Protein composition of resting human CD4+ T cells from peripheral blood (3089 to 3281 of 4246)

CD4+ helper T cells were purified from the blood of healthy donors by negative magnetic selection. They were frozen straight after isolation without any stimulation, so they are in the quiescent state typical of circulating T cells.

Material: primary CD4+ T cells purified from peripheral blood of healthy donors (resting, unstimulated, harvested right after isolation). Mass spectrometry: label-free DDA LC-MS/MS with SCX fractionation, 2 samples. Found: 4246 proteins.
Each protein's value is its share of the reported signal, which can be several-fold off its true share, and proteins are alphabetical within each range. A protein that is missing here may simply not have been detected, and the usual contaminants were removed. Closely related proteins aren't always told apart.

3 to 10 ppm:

| Gene or accession | Protein name |
| --- | --- |
| 5NT3A_HUMANCytosolic5'-nucleotidase3A | Cytosolic 5-nucleotidase 3A |
| AKAP8_HUMANA-kinaseanchorprotein8 | A-kinase anchor protein 8 |
| AR6P6_HUMANADP-ribosylationfactor-likepr | ADP-ribosylation factor-like protein 6-interacting protein 6 |
| ARH_HUMANLowdensitylipoproteinreceptorad | Low density lipoprotein receptor adapter protein 1 |
| ARID2_HUMANAT-richinteractivedomain-cont | AT-rich interactive domain-containing protein 2 |
| ARL1_HUMANADP-ribosylationfactor-likepro | ADP-ribosylation factor-like protein 1 |
| ARMT1_HUMANDamage-controlphosphataseARMT | Damage-control phosphatase ARMT1 |
| BAG1_HUMANBAGfamilymolecularchaperonereg | BAG family molecular chaperone regulator 1 |
| BCAS3_HUMANBreastcarcinoma-amplifiedsequ | Breast carcinoma-amplified sequence 3 |
| BCS1_HUMANMitochondrialchaperoneBCS1 | Mitochondrial chaperone BCS1 |
| BIG2_HUMANBrefeldinA-inhibitedguaninenuc | Brefeldin A-inhibited guanine nucleotide-exchange protein 2 |
| BL1S4_HUMANBiogenesisoflysosome-relatedo | Biogenesis of lysosome-related organelles complex 1 subunit 4 |
| BTAF1_HUMANTATA-bindingprotein-associate | TATA-binding protein-associated factor 172 |
| C2D1A_HUMANCoiled-coilandC2domain-contai | Coiled-coil and C2 domain-containing protein 1A |
| Calpain-7 |  |
| CAMP_HUMANCathelicidinantimicrobialpepti | Cathelicidin antimicrobial peptide |
| CATZ_HUMANCathepsinZ | Cathepsin Z |
| CDC23_HUMANCelldivisioncycleprotein23hom | Cell division cycle protein 23 homolog |
| CENPB_HUMANMajorcentromereautoantigenB | Major centromere autoantigen B |
| CKAP4_HUMANCytoskeleton-associatedprotei | Cytoskeleton-associated protein 4 |
| CLPB_HUMANCaseinolyticpeptidaseBproteinh | Caseinolytic peptidase B protein homolog |
| COMD9_HUMANCOMMdomain-containingprotein9 | COMM domain-containing protein 9 |
| COX17_HUMANCytochromecoxidasecopperchape | Cytochrome c oxidase copper chaperone |
| COX7R_HUMANCytochromecoxidasesubunit7A-r | Cytochrome c oxidase subunit 7A-related protein, mitochondrial |
| CRBN_HUMANProteincereblon | Protein cereblon |
| CRTC3_HUMANCREB-regulatedtranscriptionco | CREB-regulated transcription coactivator 3 |
| CSN7A_HUMANCOP9signalosomecomplexsubunit | COP9 signalosome complex subunit 7a |
| CT027_HUMANUPF0687proteinC20orf27 | UPF0687 protein C20orf27 |
| Cyclin-H |  |
| DCTD_HUMANDeoxycytidylatedeaminase | Deoxycytidylate deaminase |
| DCTN3_HUMANDynactinsubunit3 | Dynactin subunit 3 |
| DDX51_HUMANATP-dependentRNAhelicaseDDX51 | ATP-dependent RNA helicase DDX51 |
| DFFB_HUMANDNAfragmentationfactorsubunitb | DNA fragmentation factor subunit beta |
| DNJC3_HUMANDnaJhomologsubfamilyCmember3 | DnaJ homolog subfamily C member 3 |
| DOK1_HUMANDockingprotein1 | Docking protein 1 |
| DUS3L_HUMANtRNA-dihydrouridine(47)syntha | tRNA-dihydrouridine(47) synthase |
| DYH6_HUMANDyneinheavychain6 | Dynein heavy chain 6, axonemal |
| EAF6_HUMANChromatinmodification-relatedp | Chromatin modification-related protein MEAF6 |
| ENY2_HUMANTranscriptionandmRNAexportfact | Transcription and mRNA export factor ENY2 |
| EXOC7_HUMANExocystcomplexcomponent7 | Exocyst complex component 7 |
| Exportin-5 |  |
| F91A1_HUMANProteinFAM91A1 | Protein FAM91A1 |
| FA98A_HUMANProteinFAM98A | Protein FAM98A |
| FAAA_HUMANFumarylacetoacetase | Fumarylacetoacetase |
| FIBP_HUMANAcidicfibroblastgrowthfactorin | Acidic fibroblast growth factor intracellular-binding protein |
| GALK2_HUMANN-acetylgalactosaminekinase | N-acetylgalactosamine kinase |
| GCP2_HUMANGamma-tubulincomplexcomponent2 | Gamma-tubulin complex component 2 |
| GIMA2_HUMANGTPaseIMAPfamilymember2 | GTPase IMAP family member 2 |
| GLRX5_HUMANGlutaredoxin-relatedprotein5 | Glutaredoxin-related protein 5, mitochondrial |
| GOLP3_HUMANGolgiphosphoprotein3 | Golgi phosphoprotein 3 |
| GOSR1_HUMANGolgiSNAPreceptorcomplexmembe | Golgi SNAP receptor complex member 1 |
| GRAM_HUMANGranzymeM | Granzyme M |
| HACD2_HUMANVery-long-chain(3R)-3-hydroxy | Very-long-chain (3R)-3-hydroxyacyl-CoA dehydratase 2 |
| HAT1_HUMANHistoneacetyltransferasetypeBc | Histone acetyltransferase type B catalytic subunit |
| HDGR3_HUMANHepatoma-derivedgrowthfactor- | Hepatoma-derived growth factor-related protein 3 |
| HECD3_HUMANE3ubiquitin-proteinligaseHECT | E3 ubiquitin-protein ligase HECTD3 |
| HEXI1_HUMANProteinHEXIM1 | Protein HEXIM1 |
| HGH1_HUMANProteinHGH1homolog | Protein HGH1 homolog |
| HTAI2_HUMANOxidoreductaseHTATIP2 | Oxidoreductase HTATIP2 |
| HTR5B_HUMANHEATrepeat-containingprotein5 | HEAT repeat-containing protein 5B |
| Huntingtin |  |
| HVCN1_HUMANVoltage-gatedhydrogenchannel1 | Voltage-gated hydrogen channel 1 |
| I5P2_HUMANTypeIIinositol1 | Type II inositol 1,4,5-trisphosphate 5-phosphatase |
| ICT1_HUMANPeptidyl-tRNAhydrolaseICT1 | Peptidyl-tRNA hydrolase ICT1, mitochondrial |
| INT11_HUMANIntegratorcomplexsubunit11 | Integrator complex subunit 11 |
| INT14_HUMANIntegratorcomplexsubunit14 | Integrator complex subunit 14 |
| IP3KB_HUMANInositol-trisphosphate3-kinas | Inositol-trisphosphate 3-kinase B |
| IPRI_HUMANInositol1 | Inositol 1,4,5-trisphosphate receptor-interacting protein |
| IRF9_HUMANInterferonregulatoryfactor9 | Interferon regulatory factor 9 |
| ISCA2_HUMANIron-sulfurclusterassembly2ho | Iron-sulfur cluster assembly 2 homolog, mitochondrial |
| ITCH_HUMANE3ubiquitin-proteinligaseItchy | E3 ubiquitin-protein ligase Itchy homolog |
| J3QRK9 | F-box/LRR-repeat protein 8 |
| JAM1_HUMANJunctionaladhesionmoleculeA | Junctional adhesion molecule A |
| JIP4_HUMANC-Jun-amino-terminalkinase-int | C-Jun-amino-terminal kinase-interacting protein 4 |
| KAT6A_HUMANHistoneacetyltransferaseKAT6A | Histone acetyltransferase KAT6A |
| KCMF1_HUMANE3ubiquitin-proteinligaseKCMF | E3 ubiquitin-protein ligase KCMF1 |
| KS6A4_HUMANRibosomalproteinS6kinasealpha | Ribosomal protein S6 kinase alpha-4 |
| LANC2_HUMANLanC-likeprotein2 | LanC-like protein 2 |
| LCLT1_HUMANLysocardiolipinacyltransferas | Lysocardiolipin acyltransferase 1 |
| LIN7C_HUMANProteinlin-7homologC | Protein lin-7 homolog C |
| LLPH_HUMANProteinLLPhomolog | Protein LLP homolog |
| LMF2_HUMANLipasematurationfactor2 | Lipase maturation factor 2 |
| LSG1_HUMANLargesubunitGTPase1homolog | Large subunit GTPase 1 homolog |
| LTMD1_HUMANLETM1domain-containingprotein | LETM1 domain-containing protein 1 |
| LY9_HUMANT-lymphocytesurfaceantigenLy-9 | T-lymphocyte surface antigen Ly-9 |
| LYPL1_HUMANLysophospholipase-likeprotein | Lysophospholipase-like protein 1 |
| M0QZ24 | Lysosomal alpha-mannosidase |
| MACD1_HUMANADP-riboseglycohydrolaseMACRO | ADP-ribose glycohydrolase MACROD1 |
| MAK16_HUMANProteinMAK16homolog | Protein MAK16 homolog |
| MALT1_HUMANMucosa-associatedlymphoidtiss | Mucosa-associated lymphoid tissue lymphoma translocation protein 1 |
| MAPK3_HUMANMAPkinase-activatedproteinkin | MAP kinase-activated protein kinase 3 |
| MCRI1_HUMANMapk-regulatedcorepressor-int | Mapk-regulated corepressor-interacting protein 1 |
| MECR_HUMANEnoyl-[acyl-carrier-protein]re | Enoyl-[acyl-carrier-protein] reductase, mitochondrial |
| MED15_HUMANMediatorofRNApolymeraseIItran | Mediator of RNA polymerase II transcription subunit 15 |
| MFF_HUMANMitochondrialfissionfactor | Mitochondrial fission factor |
| MIEN1_HUMANMigrationandinvasionenhancer1 | Migration and invasion enhancer 1 |
| MOV10_HUMANHelicaseMOV-10 | Helicase MOV-10 |
| MTMR6_HUMANMyotubularin-relatedprotein6 | Myotubularin-related protein 6 |
| MTND_HUMAN1 | 1,2-dihydroxy-3-keto-5-methylthiopentene dioxygenase |
| MYCBP_HUMANc-Myc-bindingprotein | c-Myc-binding protein |
| NAA25_HUMANN-alpha-acetyltransferase25 | N-alpha-acetyltransferase 25, NatB auxiliary subunit |
| NAGAB_HUMANAlpha-N-acetylgalactosaminida | Alpha-N-acetylgalactosaminidase |
| NGAL_HUMANNeutrophilgelatinase-associate | Neutrophil gelatinase-associated lipocalin |
| Nibrin |  |
| Nischarin |  |
| NOL7_HUMANNucleolarprotein7 | Nucleolar protein 7 |
| NRK1_HUMANNicotinamideribosidekinase1 | Nicotinamide riboside kinase 1 |
| NS1BP_HUMANInfluenzavirusNS1A-bindingpro | Influenza virus NS1A-binding protein |
| OTU6B_HUMANDeubiquitinaseOTUD6B | Deubiquitinase OTUD6B |
| P3IP1_HUMANPhosphoinositide-3-kinase-int | Phosphoinositide-3-kinase-interacting protein 1 |
| PAPS1_HUMANBifunctional3'-phosphoadenosi | Bifunctional 3-phosphoadenosine 5-phosphosulfate synthase 1 |
| PARP9_HUMANProteinmono-ADP-ribosyltransf | Protein mono-ADP-ribosyltransferase PARP9 |
| PDE6D_HUMANRetinalrodrhodopsin-sensitive | Retinal rod rhodopsin-sensitive cGMP 3,5-cyclic phosphodiesterase subunit delta |
| Perforin-1 |  |
| PHAX_HUMANPhosphorylatedadapterRNAexport | Phosphorylated adapter RNA export protein |
| PI42C_HUMANPhosphatidylinositol5-phospha | Phosphatidylinositol 5-phosphate 4-kinase type-2 gamma |
| PIGS_HUMANGPItransamidasecomponentPIG-S | GPI transamidase component PIG-S |
| PIHD1_HUMANPIH1domain-containingprotein1 | PIH1 domain-containing protein 1 |
| PIP_HUMANProlactin-inducibleprotein | Prolactin-inducible protein |
| PITM1_HUMANMembrane-associatedphosphatid | Membrane-associated phosphatidylinositol transfer protein 1 |
| PLF4_HUMANPlateletfactor4 | Platelet factor 4 |
| PLGT3_HUMANProteinO-glucosyltransferase3 | Protein O-glucosyltransferase 3 |
| PNKP_HUMANBifunctionalpolynucleotidephos | Bifunctional polynucleotide phosphatase/kinase |
| PP14B_HUMANProteinphosphatase1regulatory | Protein phosphatase 1 regulatory subunit 14B |
| PP6R3_HUMANSerine/threonine-proteinphosp | Serine/threonine-protein phosphatase 6 regulatory subunit 3 |
| PRUN1_HUMANExopolyphosphatasePRUNE1 | Exopolyphosphatase PRUNE1 |
| PSB6_HUMANProteasomesubunitbetatype-6 | Proteasome subunit beta type-6 |
| PSB7_HUMANProteasomesubunitbetatype-7 | Proteasome subunit beta type-7 |
| RBM34_HUMANRNA-bindingprotein34 | RNA-binding protein 34 |
| RBM38_HUMANRNA-bindingprotein38 | RNA-binding protein 38 |
| RED1_HUMANDouble-strandedRNA-specificedi | Double-stranded RNA-specific editase 1 |
| RIOK1_HUMANSerine/threonine-proteinkinas | Serine/threonine-protein kinase RIO1 |
| RIOX2_HUMANRibosomaloxygenase2 | Ribosomal oxygenase 2 |
| RM16_HUMAN39SribosomalproteinL16 | 39S ribosomal protein L16, mitochondrial |
| RM21_HUMAN39SribosomalproteinL21 | 39S ribosomal protein L21, mitochondrial |
| RM27_HUMAN39SribosomalproteinL27 | 39S ribosomal protein L27, mitochondrial |
| RM47_HUMAN39SribosomalproteinL47 | 39S ribosomal protein L47, mitochondrial |
| RM50_HUMAN39SribosomalproteinL50 | 39S ribosomal protein L50, mitochondrial |
| RM53_HUMAN39SribosomalproteinL53 | 39S ribosomal protein L53, mitochondrial |
| RPGF1_HUMANRapguaninenucleotideexchangef | Rap guanine nucleotide exchange factor 1 |
| RPGP2_HUMANRap1GTPase-activatingprotein2 | Rap1 GTPase-activating protein 2 |
| RSF1_HUMANRemodelingandspacingfactor1 | Remodeling and spacing factor 1 |
| RT05_HUMAN28SribosomalproteinS5 | 28S ribosomal protein S5, mitochondrial |
| RT07_HUMAN28SribosomalproteinS7 | 28S ribosomal protein S7, mitochondrial |
| RT09_HUMAN28SribosomalproteinS9 | 28S ribosomal protein S9, mitochondrial |
| RT27_HUMAN28SribosomalproteinS27 | 28S ribosomal protein S27, mitochondrial |
| RYDEN_HUMANRepressorofyieldofDENVprotein | Repressor of yield of DENV protein |
| SAHH3_HUMANAdenosylhomocysteinase3 | Adenosylhomocysteinase 3 |
| SCAF8_HUMANSR-relatedandCTD-associatedfa | SR-related and CTD-associated factor 8 |
| SCFD2_HUMANSec1familydomain-containingpr | Sec1 family domain-containing protein 2 |
| SDA1_HUMANProteinSDA1homolog | Protein SDA1 homolog |
| SEP15_HUMANSelenoproteinF | Selenoprotein F |
| SFR19_HUMANSplicingfactor | Splicing factor, arginine/serine-rich 19 |
| SFXN2_HUMANSideroflexin-2 | Sideroflexin-2 |
| SHC1_HUMANSHC-transformingprotein1 | SHC-transforming protein 1 |
| SIGIR_HUMANSingleIgIL-1-relatedreceptor | Single Ig IL-1-related receptor |
| SIN1_HUMANTargetofrapamycincomplex2subun | Target of rapamycin complex 2 subunit MAPKAP1 |
| SIR5_HUMANNAD-dependentproteindeacylases | NAD-dependent protein deacylase sirtuin-5, mitochondrial |
| SMRD1_HUMANSWI/SNF-relatedmatrix-associa | SWI/SNF-related matrix-associated actin-dependent regulator of chromatin subfamily D member 1 |
| SNRK_HUMANSNF-relatedserine/threonine-pr | SNF-related serine/threonine-protein kinase |
| SNX20_HUMANSortingnexin-20 | Sorting nexin-20 |
| SRPK1_HUMANSRSFproteinkinase1 | SRSF protein kinase 1 |
| SSXT_HUMANProteinSSXT | Protein SSXT |
| SYLM_HUMANProbableleucine--tRNAligase | Probable leucine--tRNA ligase, mitochondrial |
| Syntaxin-17 |  |
| Syntaxin-18 |  |
| TAF4_HUMANTranscriptioninitiationfactorT | Transcription initiation factor TFIID subunit 4 |
| TAF5_HUMANTranscriptioninitiationfactorT | Transcription initiation factor TFIID subunit 5 |
| TBCD1_HUMANTBC1domainfamilymember1 | TBC1 domain family member 1 |
| TF3C2_HUMANGeneraltranscriptionfactor3Cp | General transcription factor 3C polypeptide 2 |
| TF3C4_HUMANGeneraltranscriptionfactor3Cp | General transcription factor 3C polypeptide 4 |
| THA11_HUMANTHAPdomain-containingprotein1 | THAP domain-containing protein 11 |
| THOC7_HUMANTHOcomplexsubunit7homolog | THO complex subunit 7 homolog |
| TIM23_HUMANMitochondrialimportinnermembr | Mitochondrial import inner membrane translocase subunit Tim23 |
| TISD_HUMANmRNAdecayactivatorproteinZFP36 | mRNA decay activator protein ZFP36L2 |
| TLK2_HUMANSerine/threonine-proteinkinase | Serine/threonine-protein kinase tousled-like 2 |
| TM209_HUMANTransmembraneprotein209 | Transmembrane protein 209 |
| TOM34_HUMANMitochondrialimportreceptorsu | Mitochondrial import receptor subunit TOM34 |
| TPSNR_HUMANTapasin-relatedprotein | Tapasin-related protein |
| TXNIP_HUMANThioredoxin-interactingprotei | Thioredoxin-interacting protein |
| UB2G1_HUMANUbiquitin-conjugatingenzymeE2 | Ubiquitin-conjugating enzyme E2 G1 |
| UB2Q1_HUMANUbiquitin-conjugatingenzymeE2 | Ubiquitin-conjugating enzyme E2 Q1 |
| UBE3C_HUMANUbiquitin-proteinligaseE3C | Ubiquitin-protein ligase E3C |
| UBP8_HUMANUbiquitincarboxyl-terminalhydr | Ubiquitin carboxyl-terminal hydrolase 8 |
| Utrophin |  |
| VPS51_HUMANVacuolarproteinsorting-associ | Vacuolar protein sorting-associated protein 51 homolog |
| VPS8_HUMANVacuolarproteinsorting-associa | Vacuolar protein sorting-associated protein 8 homolog |
| WDR59_HUMANGATORcomplexproteinWDR59 | GATOR complex protein WDR59 |
| WRIP1_HUMANATPaseWRNIP1 |  |
| ZFP30_HUMANZincfingerprotein30homolog | Zinc finger protein 30 homolog |
| ZN143_HUMANZincfingerprotein143 | Zinc finger protein 143 |
| ZN148_HUMANZincfingerprotein148 | Zinc finger protein 148 |
| ZN326_HUMANDBIRDcomplexsubunitZNF326 | DBIRD complex subunit ZNF326 |